**Protein content of human right atrial biopsies from mitral valve surgery patients [1-204 of 5326]**

Small biopsies of right atrial muscle were taken from male patients during minimally invasive mitral valve replacement surgery, entered through the right atrium, and snap frozen. Proteins were extracted with a detergent buffer, digested, fractionated and measured by label-free mass spectrometry.

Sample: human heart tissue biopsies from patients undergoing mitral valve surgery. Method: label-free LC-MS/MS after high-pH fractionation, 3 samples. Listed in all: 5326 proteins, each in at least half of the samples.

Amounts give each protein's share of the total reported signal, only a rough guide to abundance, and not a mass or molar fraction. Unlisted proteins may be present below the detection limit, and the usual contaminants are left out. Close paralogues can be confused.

Myosin-6 (MYH6): 7.8%; Actin, alpha cardiac muscle 1 (ACTC1): 2.5%; Hemoglobin subunit beta (HBB): 1.4%; Myoglobin (MB): 1.3%; Myosin light chain 4 (MYL4): 1.3%; Hemoglobin subunit alpha (HBA1): 1.2%; ATP synthase F(1) complex subunit beta, mitochondrial (ATP5F1B): 1.2%; ATP synthase F(1) complex subunit alpha, mitochondrial (ATP5F1A): 1.1%; Myosin-7 (MYH7): 1.1%; Serotransferrin (TF): 0.97%; Creatine kinase M-type (CKM): 0.96%; Glyceraldehyde-3-phosphate dehydrogenase (GAPDH): 0.92%; Myosin regulatory light chain 2, atrial isoform (MYL7): 0.92%; Tropomyosin alpha-1 chain (TPM1): 0.88%; Aconitate hydratase, mitochondrial (ACO2): 0.87%.
Myosin-binding protein C, cardiac-type (MYBPC3): 0.83%; Apolipoprotein A-I (APOA1): 0.81%; tropomyosin 3 (TPM3): 0.77%; aldolase A, fructose-bisphosphate (ALDOA): 0.76%; Malate dehydrogenase, mitochondrial (MDH2): 0.65%; Vimentin (VIM): 0.6%; Pyruvate kinase PKM (PKM): 0.59%; Sarcoplasmic/endoplasmic reticulum calcium ATPase 2 (ATP2A2): 0.59%; Alpha-1-antitrypsin (SERPINA1): 0.56%; troponin T type 2 (cardiac) (TNNT2): 0.56%; Creatine kinase S-type, mitochondrial (CKMT2): 0.56%; Neuroblast differentiation-associated protein AHNAK (AHNAK): 0.56%; Phosphoglycerate kinase 1 (PGK1): 0.55%; Aspartate aminotransferase, mitochondrial (GOT2): 0.54%; Desmin (DES): 0.53%.
Alpha-crystallin B chain (CRYAB): 0.53%; Fatty acid-binding protein, heart (FABP3): 0.52%; Troponin I, cardiac muscle (TNNI3): 0.49%; Titin (TTN): 0.48%; Complement C3 (C3): 0.48%; NAD(P) transhydrogenase, mitochondrial (NNT): 0.47%; malate dehydrogenase 1, NAD (soluble) (MDH1): 0.44%; Triosephosphate isomerase (TPI1): 0.43%; Phosphoglycerate mutase 2 (PGAM2): 0.43%; ADP/ATP translocase 1 (SLC25A4): 0.42%; L-lactate dehydrogenase B chain (LDHB): 0.41%; Cytochrome b-c1 complex subunit 2, mitochondrial (UQCRC2): 0.4%; Myomesin-2 (MYOM2): 0.35%; Heat shock protein beta-1 (HSPB1): 0.34%; Trifunctional enzyme subunit alpha, mitochondrial (HADHA): 0.34%.
Aspartate aminotransferase, cytoplasmic (GOT1): 0.33%; Annexin A2 (ANXA2): 0.33%; Very long-chain specific acyl-CoA dehydrogenase, mitochondrial (ACADVL): 0.32%; hexokinase 1 (HK1): 0.31%; Heat shock cognate 71 kDa protein (HSPA8): 0.31%; Fibrillin-1 (FBN1): 0.31%; LIM domain-binding protein 3 (LDB3): 0.3%; Filamin-A (FLNA): 0.3%; Glycogen phosphorylase, brain form (PYGB): 0.3%; Annexin A6 (ANXA6): 0.29%; 60 kDa heat shock protein, mitochondrial (HSPD1): 0.29%; Fumarate hydratase, mitochondrial (FH): 0.29%; Troponin C, slow skeletal and cardiac muscles (TNNC1): 0.29%; Collagen alpha-3(VI) chain (COL6A3): 0.29%; Isocitrate dehydrogenase [NADP], mitochondrial (IDH2): 0.28%.
Creatine kinase B-type (CKB): 0.28%; 2-oxoglutarate dehydrogenase complex component E1 (OGDH): 0.28%; Vinculin (VCL): 0.28%; Dihydrolipoyl dehydrogenase, mitochondrial (DLD): 0.28%; Citrate synthase, mitochondrial (CS): 0.27%; Cytochrome c (CYCS): 0.27%; Heat shock 70 kDa protein 1A (HSPA1A/HSPA1B): 0.27%; Electron transfer flavoprotein subunit alpha, mitochondrial (ETFA): 0.27%; NADH dehydrogenase (ubiquinone) Fe-S protein 1, 75kDa (NADH-coenzyme Q reductase) (NDUFS1): 0.27%; ATP synthase peripheral stalk subunit OSCP, mitochondrial (ATP5PO): 0.27%; Cytochrome b-c1 complex subunit 1, mitochondrial (UQCRC1): 0.26%; Haptoglobin (HP): 0.26%; Gelsolin (GSN): 0.26%; Prelamin-A/C (LMNA): 0.25%; Aldehyde dehydrogenase, mitochondrial (ALDH2): 0.25%.
adenylate kinase 1 (AK1): 0.25%; Acetyl-CoA acetyltransferase, mitochondrial (ACAT1): 0.25%; Elongation factor Tu, mitochondrial (TUFM): 0.25%; Tubulin beta-4B chain (TUBB4B): 0.25%; Endoplasmic reticulum chaperone BiP (HSPA5): 0.25%; Stress-70 protein, mitochondrial (HSPA9): 0.24%; Fructose-bisphosphate aldolase C (ALDOC): 0.24%; Myomesin-1 (MYOM1): 0.24%; Peroxiredoxin-6 (PRDX6): 0.23%; Filamin-C (FLNC): 0.23%; glucose-6-phosphate isomerase (GPI): 0.23%; Succinate dehydrogenase [ubiquinone] flavoprotein subunit, mitochondrial (SDHA): 0.23%; Peroxiredoxin-1 (PRDX1): 0.23%; Hydroxyacyl-coenzyme A dehydrogenase, mitochondrial (HADH): 0.23%; Myosin-11 (MYH11): 0.23%.
Tubulin alpha-1B chain (TUBA1B): 0.23%; Spectrin alpha chain, non-erythrocytic 1 (SPTAN1): 0.23%; acyl-CoA dehydrogenase, C-4 to C-12 straight chain (ACADM): 0.23%; Alpha-enolase (ENO1): 0.22%; Perilipin-4 (PLIN4): 0.22%; 2,4-dienoyl-CoA reductase [(3E)-enoyl-CoA-producing], mitochondrial (DECR1): 0.22%; Trifunctional enzyme subunit beta, mitochondrial (HADHB): 0.21%; Cytochrome c oxidase subunit 5A, mitochondrial (COX5A): 0.21%; MICOS complex subunit MIC60 (IMMT): 0.2%; Heat shock protein HSP 90-alpha (HSP90AA1): 0.2%; ATP synthase peripheral stalk subunit b, mitochondrial (ATP5PB): 0.2%; Cytochrome c oxidase subunit 4 isoform 1, mitochondrial (COX4I1): 0.19%; Calsequestrin-2 (CASQ2): 0.19%; Peroxiredoxin-2 (PRDX2): 0.19%; Dystrophin (DMD): 0.19%.
Vitamin D-binding protein (GC): 0.18%; Cytochrome c oxidase subunit 5B, mitochondrial (COX5B): 0.18%; All-trans-retinol dehydrogenase [NAD(+)] ADH1B (ADH1B): 0.18%; pyruvate dehydrogenase (lipoamide) alpha 1 (PDHA1): 0.18%; ATP synthase F(1) complex subunit gamma, mitochondrial (ATP5F1C): 0.17%; Apolipoprotein A-II (APOA2): 0.17%; 3-ketoacyl-CoA thiolase, mitochondrial (ACAA2): 0.17%; Non-selective voltage-gated ion channel VDAC1 (VDAC1): 0.17%; Electron transfer flavoprotein subunit beta (ETFB): 0.17%; ATP-dependent 6-phosphofructokinase, muscle type (PFKM): 0.17%; Delta(3,5)-Delta(2,4)-dienoyl-CoA isomerase, mitochondrial (ECH1): 0.17%; Annexin A5 (ANXA5): 0.17%; Phosphatidylethanolamine-binding protein 1 (PEBP1): 0.17%; Elongation factor 1-alpha 2 (EEF1A2): 0.17%; Talin-1 (TLN1): 0.16%.
Alpha-2-macroglobulin (A2M): 0.16%; Myosin-1 (MYH1): 0.16%; Moesin (MSN): 0.16%; Peptidyl-prolyl cis-trans isomerase A (PPIA): 0.16%; Parkinson disease protein 7 (PARK7): 0.16%; Nebulette (NEBL): 0.16%; Beta-enolase (ENO3): 0.16%; Cysteine and glycine-rich protein 3 (CSRP3): 0.16%; Actin, cytoplasmic 2 (ACTG1): 0.16%; PDZ and LIM domain protein 5 (PDLIM5): 0.15%; Pyruvate dehydrogenase E1 component subunit beta, mitochondrial (PDHB): 0.15%; Hemopexin (HPX): 0.15%; Tropomyosin beta chain (TPM2): 0.15%; Protein S100-A1 (S100A1): 0.15%; Dihydropyrimidinase-related protein 2 (DPYSL2): 0.15%.
ATP synthase peripheral stalk subunit d, mitochondrial (ATP5PD): 0.15%; Succinate--CoA ligase [GDP-forming] subunit beta, mitochondrial (SUCLG2): 0.14%; Succinyl-CoA:3-ketoacid coenzyme A transferase 1, mitochondrial (OXCT1): 0.14%; Elongation factor 2 (EEF2): 0.14%; Peroxiredoxin-5, mitochondrial (PRDX5): 0.14%; Apoptosis-inducing factor 1, mitochondrial (AIFM1): 0.14%; NADH dehydrogenase [ubiquinone] flavoprotein 1, mitochondrial (NDUFV1): 0.14%; Dihydrolipoyllysine-residue acetyltransferase component of pyruvate dehydrogenase complex, mitochondrial (DLAT): 0.14%; Fibrinogen gamma chain (FGG): 0.14%; 14-3-3 protein zeta/delta (YWHAZ): 0.14%; Cytochrome c oxidase subunit 6C (COX6C): 0.13%; 10 kDa heat shock protein, mitochondrial (HSPE1): 0.13%; Complement C4-A (C4A): 0.13%; fibrinogen alpha chain (FGA): 0.13%; Transitional endoplasmic reticulum ATPase (VCP): 0.13%.
14-3-3 protein epsilon (YWHAE): 0.13%; succinate-CoA ligase, ADP-forming, beta subunit (SUCLA2): 0.13%; lactate dehydrogenase A (LDHA): 0.13%; Succinate--CoA ligase [ADP/GDP-forming] subunit alpha, mitochondrial (SUCLG1): 0.13%; Cysteine-rich protein 2 (CRIP2): 0.13%; Histone H4 (H4C1): 0.12%; Protein disulfide-isomerase A3 (PDIA3): 0.12%; Electron transfer flavoprotein-ubiquinone oxidoreductase, mitochondrial (ETFDH): 0.12%; Four and a half LIM domains protein 1 (FHL1): 0.12%; Apolipoprotein A-IV (APOA4): 0.12%; Enoyl-CoA hydratase, mitochondrial (ECHS1): 0.12%; D-glutamate cyclase, mitochondrial (DGLUCY): 0.12%; Glutamine amidotransferase-like class 1 domain-containing protein 3, mitochondrial (GATD3): 0.12%; Transgelin (TAGLN): 0.12%; Myosin light chain 3 (MYL3): 0.12%.
Basement membrane-specific heparan sulfate proteoglycan core protein (HSPG2): 0.12%; Isocitrate dehydrogenase [NAD] subunit alpha, mitochondrial (IDH3A): 0.12%; Collagen alpha-1(VI) chain (COL6A1): 0.12%; Superoxide dismutase [Cu-Zn] (SOD1): 0.11%; Histone H1.2 (H1-2): 0.11%; Alpha-actinin-2 (ACTN2): 0.11%; Lumican (LUM): 0.11%; Non-selective voltage-gated ion channel VDAC2 (VDAC2): 0.11%; Spectrin beta chain, non-erythrocytic 1 (SPTBN1): 0.11%; Immunoglobulin lambda-like polypeptide 5 (IGLL5): 0.11%; Quinone oxidoreductase (CRYZ): 0.11%; Myosin-9 (MYH9): 0.11%; Amine oxidase [flavin-containing] B (MAOB): 0.11%; Cytochrome b-c1 complex subunit Rieske, mitochondrial (UQCRFS1): 0.11%; Endoplasmin (HSP90B1): 0.11%.
Heat shock protein HSP 90-beta (HSP90AB1): 0.11%; Cathepsin D (CTSD): 0.11%; Galectin-1 (LGALS1): 0.11%; Succinate dehydrogenase [ubiquinone] iron-sulfur subunit, mitochondrial (SDHB): 0.11%; Dihydrolipoyllysine-residue succinyltransferase component of 2-oxoglutarate dehydrogenase complex, mitochondrial (DLST): 0.11%; Fibrinogen beta chain (FGB): 0.1%; Myosin regulatory light chain 2, ventricular/cardiac muscle isoform (MYL2): 0.1%; Phosphoglucomutase-1 (PGM1): 0.1%; Thioredoxin-dependent peroxide reductase, mitochondrial (PRDX3): 0.1%; Antithrombin-III (SERPINC1): 0.1%; Cofilin-1 (CFL1): 0.1%; ATP synthase F(0) complex subunit g, mitochondrial (ATP5MG): 0.1%; Protein disulfide-isomerase (P4HB): 0.1%; Caveolae-associated protein 1 (CAVIN1): 0.099%; Protein NipSnap homolog 2 (NIPSNAP2): 0.099%.
Acyl-coenzyme A thioesterase 2, mitochondrial (ACOT2): 0.099%; cytochrome c oxidase subunit VIb polypeptide 1 (ubiquitous) (COX6B1): 0.098%; NADH dehydrogenase [ubiquinone] iron-sulfur protein 3, mitochondrial (NDUFS3): 0.098%; Leucine-rich PPR motif-containing protein, mitochondrial (LRPPRC): 0.098%; Ketimine reductase mu-crystallin (CRYM): 0.098%; Solute carrier family 25 member 3 (SLC25A3): 0.096%; Protein-glutamine gamma-glutamyltransferase 2 (TGM2): 0.096%; Cytochrome c1, heme protein, mitochondrial (CYC1): 0.096%; Prohibitin-2 (PHB2): 0.093%.

Cardiac sarcomere and energy-metabolism proteins lead the list, and the atrial light chains MYL4 and MYL7 rank highly alongside myosin-6. Hemoglobins, serotransferrin, apolipoprotein A-I, alpha-1-antitrypsin and complement C3 reflect blood held in the tissue. The donors had mitral valve disease, which often enlarges and remodels the atria, so this tissue may not represent a healthy atrium.